## PC O-34:0

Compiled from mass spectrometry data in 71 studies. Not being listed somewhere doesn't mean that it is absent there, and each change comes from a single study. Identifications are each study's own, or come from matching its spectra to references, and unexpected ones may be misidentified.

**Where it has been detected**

- blood plasma (Homo sapiens) [9 studies]
- liver (Mus musculus) [7 studies]
- blood serum (Homo sapiens) [5 studies]
- cerebral cortex (Mus musculus) [4 studies]
- blood serum (Rattus norvegicus) [3 studies]
- peritoneal macrophages (Mus musculus) [2 studies]
- bone marrow-derived macrophages (Mus musculus) [2 studies]
- blood serum (Mus musculus) [2 studies]
- skeletal muscle (Mus musculus) [2 studies]
- basal ganglia (Mus musculus) [2 studies]
- cerebellum (Mus musculus) [2 studies]
- hippocampus (Mus musculus) [2 studies]
- hypothalamus (Mus musculus) [2 studies]
- medulla (Mus musculus) [2 studies]
- midbrain (Mus musculus) [2 studies]
- olfactory bulb (Mus musculus) [2 studies]
- pons (Mus musculus) [2 studies]
- thalamus (Mus musculus) [2 studies]
- blood plasma (Mus musculus) [2 studies]
- heart (Mus musculus) [2 studies]
- lung (Mus musculus) [2 studies]
- brain (Mus musculus) [2 studies]
- blood plasma (Rattus norvegicus) [2 studies]
- liver (Rattus norvegicus) [2 studies]
- blood plasma (Bos taurus) [1 study]
- follicular fluid (Bos taurus) [1 study]
- blood serum (Bos taurus) [1 study]
- duodenum (Canis lupus familiaris) [1 study]
- ileum (Canis lupus familiaris) [1 study]
- skeletal muscle (Danio rerio) [1 study]
- head (Drosophila melanogaster) [1 study]
- whole body (Haemonchus contortus) [1 study]
- bronchoalveolar lavage fluid (Homo sapiens) [1 study]
- urine (Homo sapiens) [1 study]
- K562 cells (Homo sapiens) [1 study]
- iPSC-derived cardiomyocytes (Homo sapiens) [1 study]
- liver (Homo sapiens) [1 study]
- melanoma xenograft tumor (Homo sapiens with Mus musculus) [1 study]
- esophagus (Homo sapiens) [1 study]
- 22Rv1 cells (Homo sapiens) [1 study]
- induced pluripotent stem cells (Homo sapiens) [1 study]
- pluripotent stem cells (Homo sapiens) [1 study]
- definitive endoderm (Homo sapiens) [1 study]
- anterior foregut endoderm (Homo sapiens) [1 study]
- lung progenitor cells (Homo sapiens) [1 study]
- hepatocytes (Homo sapiens) [1 study]
- HCT116 cells (Homo sapiens) [1 study]
- brain organoids (Homo sapiens) [1 study]
- superior frontal grey matter (Homo sapiens) [1 study]
- superior frontal white matter (Homo sapiens) [1 study]
- superior parietal grey matter (Homo sapiens) [1 study]
- superior parietal white matter (Homo sapiens) [1 study]
- feces (Homo sapiens) [1 study]
- MIA PaCa-2 cells (Homo sapiens) [1 study]
- frontal cortex (Homo sapiens) [1 study]
- blood (Homo sapiens) [1 study]
- cecal contents (Mus musculus) [1 study]
- proximal small intestine (Mus musculus) [1 study]
- distal small intestine (Mus musculus) [1 study]
- epididymal adipose tissue (Mus musculus) [1 study]
- entorhinal cortex (Mus musculus) [1 study]
- primary visual cortex (Mus musculus) [1 study]
- cortical neurons (Mus musculus) [1 study]
- retina (Mus musculus) [1 study]
- lung (Mus musculus with Mycobacterium tuberculosis) [1 study]
- spinal cord (Mus musculus) [1 study]
- mPDAC1 cells (Mus musculus) [1 study]
- pancreatic tumor cancer cells (Mus musculus) [1 study]
- pancreatic cancer cells (Mus musculus) [1 study]
- feces (Mus musculus) [1 study]
- blood serum (Oncorhynchus mykiss) [1 study]
- hippocampus (Rattus norvegicus) [1 study]
- gastrocnemius muscle (Rattus norvegicus) [1 study]
- heart (Rattus norvegicus) [1 study]
- kidney (Rattus norvegicus) [1 study]
- lung (Rattus norvegicus) [1 study]

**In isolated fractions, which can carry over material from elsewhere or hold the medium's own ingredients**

- corpus luteum, lipid droplets (Bos taurus) [1 study]
- endometrial mesenchymal stem cells, culture medium (Homo sapiens) [1 study]
- frontal cortex, extracellular vesicles (Homo sapiens) [1 study]
- skeletal muscle, mitochondria (Mus musculus) [1 study]

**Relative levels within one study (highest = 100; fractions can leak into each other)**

- Mus musculus: hypothalamus 100, midbrain 86, thalamus 83, cerebral cortex 83, down to olfactory bulb 35

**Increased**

- plasma of mice bearing WM3311 human melanoma xenografts; LCT-MCT ketogenic diet vs control diet: 1.5x (n=10)
- blood plasma of B16F10 melanoma-bearing C57BL/6 mice; SCD inhibitor CAY10566 vs vehicle, both on low oleic acid diet: 2x (n=6)
- KrasG12D; Trp53-null mouse pancreatic ductal adenocarcinoma cells (mPDAC1) cultured in RPMI-1640; lipid-depleted vs lipid-replete serum, in RPMI: 2.2x (n=3)
- KrasG12D; Trp53-null mouse pancreatic ductal adenocarcinoma cells (mPDAC1) cultured in TIFM supplemented with 1.149 mM arginine vs KrasG12D; Trp53-null mouse pancreatic ductal adenocarcinoma cells (mPDAC1) cultured in TIFM; arginine supplementation (1.149 mM) vs none, in TIFM with lipid-replete serum: 2.5x (n=3)

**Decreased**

- cerebral cortex of male C57BL/6J mice; aged (112 weeks) vs young (8 weeks): 1.7x (n=5)
- human HCT 116 colon carcinoma cells; outer layer of 3D spheroid vs 2D monolayer: 5.1x (n=4)
- human K562 cells; 1000 nM methotrexate (24 h) vs vehicle: 1.8x (n=10)
- femoral muscle of male C57BL/6J mice; aged (112 weeks) vs young (8 weeks): 1.5x (n=5)

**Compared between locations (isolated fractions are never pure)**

- Mus musculus; bone marrow-derived macrophages vs resident peritoneal macrophages: 2x higher (n=6)
- brain regions of 92-week-old wild-type C57BL/6N mice; olfactory bulb vs cerebral cortex: 2.4x lower (n=15)